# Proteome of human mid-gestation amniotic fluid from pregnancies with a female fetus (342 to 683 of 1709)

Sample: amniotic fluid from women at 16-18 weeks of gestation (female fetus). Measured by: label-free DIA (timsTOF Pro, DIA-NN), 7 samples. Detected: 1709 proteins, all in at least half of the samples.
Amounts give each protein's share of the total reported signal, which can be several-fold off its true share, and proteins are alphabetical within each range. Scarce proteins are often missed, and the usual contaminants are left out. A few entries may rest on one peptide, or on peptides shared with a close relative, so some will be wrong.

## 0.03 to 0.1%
- ACLY [P53396]
- AOC1 [P19801]
- ASGR2 [P07307]
- C7 [P10643]
- C8A [P07357]
- CD163 [Q86VB7]
- CD55 [P08174]
- CDH13 [P55290]
- CDHR2 [Q9BYE9]
- CGA [P01215]
- COL11A1 [P12107]
- CTSB [P07858]
- DKK3 [Q9UBP4]
- ELANE [P08246]
- ENG [P17813]
- GNA11 [P29992]
- GSTA1 [P08263]
- HABP2 [Q14520]
- HSP90AA1 [P07900]
- ICAM1 [P05362]
- IGHA2 [P01877]
- IGHV1-18 [A0A0C4DH31]
- IGHV1-69 [P01742]
- IGLV9-49 [A0A0B4J1Y8]
- IL1RL1 [Q01638]
- IL6ST [P40189]
- LAMA3 [Q16787]
- LSR [Q86X29]
- LYPD2 [Q6UXB3]
- MME [P08473]
- NECTIN2 [Q92692]
- PDCD10 [Q9BUL8]
- PKM [P14618]
- RALB [P11234]
- RAP1B [P61224]
- SERPINB1 [P30740]
- SGCE [O43556]
- STK17A [Q9UEE5]
- TGFBR3 [Q03167]
- TSC22D2 [O75157]
- TUBA1B [P68363]
- TXNDC5 [Q8NBS9]
- YWHAB [P31946]

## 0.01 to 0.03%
- ABCC2 [Q92887]
- ACE [P12821]
- ACY1 [Q03154]
- ADAM12 [O43184]
- ADAM9 [Q13443]
- ADAMDEC1 [O15204]
- ADAMTS2 [O95450]
- ADGRG6 [Q86SQ4]
- AHCY [P23526]
- AKR1A1 [P14550]
- ALDOB [P05062]
- ANGPTL1 [O95841]
- ANXA3 [P12429]
- ANXA5 [P08758]
- APCS [P02743]
- APOC1 [P02654]
- APP [P05067]
- ARF3 [P61204]
- ARHGDIA [P52565]
- ATOX1 [O00244]
- ATP1B1 [P05026]
- ATR [Q13535]
- ATRN [O75882]
- B4GAT1 [O43505]
- BAIAP2L1 [Q9UHR4]
- BASP1 [P80723]
- BCAM [P50895]
- BPIFA1 [Q9NP55]
- BPIFB1 [Q8TDL5]
- BPNT2 [Q9NX62]
- C1QBP [Q07021]
- C1S [P09871]
- C6 [P13671]
- CAB39 [Q9Y376]
- CALU [O43852]
- CAMP [P49913]
- CAP1 [Q01518]
- CAPG [P40121]
- CAPNS1 [P04632]
- CAPS [Q13938]
- CAPZB [P47756]
- CAT [P04040]
- CCAR1 [Q8IX12]
- CD109 [Q6YHK3]
- CD63 [P08962]
- CD9 [P21926]
- CDH2 [P19022]
- CDH3 [P22223]
- CDH5 [P33151]
- CDHR5 [Q9HBB8]
- CEACAM5 [P06731]
- CELA3A [P09093]
- CHRDL2 [Q6WN34]
- CKB [P12277]
- CLEC11A [Q9Y240]
- CLIC1 [O00299]
- CLMP [Q9H6B4]
- CLRN3 [Q8NCR9]
- CNDP1 [Q96KN2]
- CNPY2 [Q9Y2B0]
- COL14A1 [Q05707]
- COL4A2 [P08572]
- COL6A2 [P12110]
- COL9A1 [P20849]
- COTL1 [Q14019]
- CPA2 [P48052]
- CPB2 [Q96IY4]
- CPN2 [P22792]
- CRISPLD2 [Q9H0B8]
- CRNN [Q9UBG3]
- CSF1R [P07333]
- CTBS [Q01459]
- CTHRC1 [Q96CG8]
- CTSA [P10619]
- CTSD [P07339]
- CTSL [P07711]
- DBI [P07108]
- DDTL [A6NHG4]
- DEFA1 [P59665]
- DPEP1 [P16444]
- DPT [Q07507]
- DSP [P15924]
- EEF1G [P26641]
- EFEMP2 [O95967]
- EHD4 [Q9H223]
- EMILIN1 [Q9Y6C2]
- ENDOD1 [O94919]
- ENPEP [Q07075]
- ENPP7 [Q6UWV6]
- EPHA4 [P54764]
- EPHB4 [P54760]
- EPS8L2 [Q9H6S3]
- EPS8L3 [Q8TE67]
- ESAM [Q96AP7]
- F13A1 [P00488]
- F5 [P12259]
- FABP3 [P05413]
- FAM151A [Q8WW52]
- FAT2 [Q9NYQ8]
- FBLN2 [P98095]
- FBLN7 [Q53RD9]
- FBN2 [P35556]
- FCGR3A [P08637]
- FLNA [P21333]
- FLNB [O75369]
- FTH1 [P02794]
- GAA [P10253]
- GALNT2 [Q10471]
- GDF15 [Q99988]
- GDF6 [Q6KF10]
- GGCT [O75223]
- GNAI3 [P08754]
- GNAS [P63092]
- GNPTG [Q9UJJ9]
- GPI [P06744]
- GPRC5C [Q9NQ84]
- GRN [P28799]
- GSR [P00390]
- GSTO1 [P78417]
- H3-7 [Q5TEC6]
- HBD [P02042]
- HBG1 [P69891]
- HBZ [P02008]
- HEBP2 [Q9Y5Z4]
- HLA-A [P04439]
- HPR [P00739]
- HSPA1A [P0DMV8]
- HSPA8 [P11142]
- HTRA1 [Q92743]
- HYOU1 [Q9Y4L1]
- IGFBP5 [P24593]
- IGHD [P01880]
- IGHM [P01871]
- IGHV1-24 [A0A0C4DH33]
- IGHV1-46 [P01743]
- IGHV2-26 [A0A0B4J1V2]
- IGHV3-30 [P01768]
- IGHV3-38-3 [P0DTE1]
- IGHV3-43D [P0DP04]
- IGHV3-49 [A0A0A0MS15]
- IGHV3-64D [A0A0J9YX35]
- IGHV3-73 [A0A0B4J1V6]
- IGHV6-1 [A0A0B4J1U7]
- IGKV1-16 [P04430]
- IGKV1-27 [A0A075B6S5]
- IGKV1-37 [A0A075B6S9]
- IGKV1-39 [P01597]
- IGKV1D-13 [A0A0B4J2D9]
- IGKV1D-16 [P01601]
- IGKV2-29 [A2NJV5]
- IGKV6-21 [A0A0C4DH24]
- IGKV6D-21 [A0A0A0MT36]
- IGLV10-54 [A0A075B6I4]
- IGLV2-18 [A0A075B6J9]
- IGLV3-25 [P01717]
- IGLV4-60 [A0A075B6I1]
- IGLV5-39 [A0A0G2JS06]
- IL1RAP [Q9NPH3]
- IST1 [P53990]
- ITGA1 [P56199]
- ITGB1 [P05556]
- ITIH3 [Q06033]
- ITIH5 [Q86UX2]
- JCHAIN [P01591]
- JUP [P14923]
- KIAA1549L [Q6ZVL6]
- KIF23 [Q02241]
- KRT19 [P08727]
- KRT7 [P08729]
- LAIR1 [Q6GTX8]
- LAMA5 [O15230]
- LAMB2 [P55268]
- LAMB3 [Q13751]
- LAMC2 [Q13753]
- LAMP1 [P11279]
- LBP [P18428]
- LCAT [P04180]
- LGALS4 [P56470]
- LMAN1 [P49257]
- LMNA [P02545]
- LMNB1 [P20700]
- LOXL1 [Q08397]
- LOXL3 [P58215]
- LSAMP [Q13449]
- LTA4H [P09960]
- LTBP1 [Q14766]
- LTF [P02788]
- MAN2A1 [Q16706]
- MASP2 [O00187]
- MCAM [P43121]
- MELTF [P08582]
- MET [P08581]
- MGAM2 [Q2M2H8]
- MGAT1 [P26572]
- MINPP1 [Q9UNW1]
- MIPOL1 [Q8TD10]
- MLEC [Q14165]
- MST1 [P26927]
- MUC1 [P15941]
- MXRA5 [Q9NR99]
- MYDGF [Q969H8]
- MYH9 [P35579]
- MYL6 [P60660]
- MYO1A [Q9UBC5]
- NAGLU [P54802]
- NBL1 [P41271]
- NIBAN2 [Q96TA1]
- NPC1L1 [Q9UHC9]
- NRCAM [Q92823]
- NRP1 [O14786]
- NRP2 [O60462]
- NUCB2 [P80303]
- OLFM4 [Q6UX06]
- P4HB [P07237]
- PAM [P19021]
- PAPLN [O95428]
- PAPPA2 [Q9BXP8]
- PDCD6IP [Q8WUM4]
- PDGFRB [P09619]
- PDIA3 [P30101]
- PDZK1 [Q5T2W1]
- PGAM1 [P18669]
- PGD [P52209]
- PGLS [O95336]
- PGLYRP1 [O75594]
- PLEC [Q15149]
- PLOD2 [O00469]
- PLS3 [P13797]
- PLXDC2 [Q6UX71]
- PODXL [O00592]
- PPIA [P62937]
- PPL [O60437]
- PRDX1 [Q06830]
- PRDX2 [P32119]
- PSG1 [P11464]
- PSG2 [P11465]
- PSG3 [Q16557]
- PSG4 [Q00888]
- PTK7 [Q13308]
- PVR [P15151]
- PXDN [Q92626]
- QPCT [Q16769]
- RACGAP1 [Q9H0H5]
- RAD23B [P54727]
- RARRES1 [P49788]
- RARRES2 [Q99969]
- RBP2 [P50120]
- RCN1 [Q15293]
- RCN3 [Q96D15]
- RDX [P35241]
- REN [P00797]
- RNASE1 [P07998]
- RNASE2 [P10153]
- ROBO4 [Q8WZ75]
- SAA4 [P35542]
- SELL [P14151]
- SEMA4B [Q9NPR2]
- SEMA7A [O75326]
- SEPTIN7 [Q16181]
- SERPINB6 [P35237]
- SERPINB7 [O75635]
- SFN [P31947]
- SFTPB [P07988]
- SIRPA [P78324]
- SLC15A1 [P46059]
- SLC22A9 [Q8IVM8]
- SLC3A1 [Q07837]
- SLC44A4 [Q53GD3]
- SLC5A1 [P13866]
- SMIM24 [O75264]
- SMPDL3B [Q92485]
- SOD2 [P04179]
- SPAST [Q9UBP0]
- SPATA13 [Q96N96]
- SPINK1 [P00995]
- SPON2 [Q9BUD6]
- ST13 [P50502]
- STC2 [O76061]
- STOM [P27105]
- SUMO3 [P55854]
- SUSD2 [Q9UGT4]
- SUSD5 [O60279]
- SYN3 [O14994]
- TAGLN [Q01995]
- TGM2 [P21980]
- THBS3 [P49746]
- TICRR [Q7Z2Z1]
- TIMP2 [P16035]
- TK2 [O00142]
- TKT [P29401]
- TPM4 [P67936]
- TREH [O43280]
- TUBB2A [Q13885]
- UPK3BL1 [B0FP48]
- VAT1 [Q99536]
- VIL1 [P09327]
- WDR1 [O75083]
- YWHAH [Q04917]
- ZSCAN4 [Q8NAM6]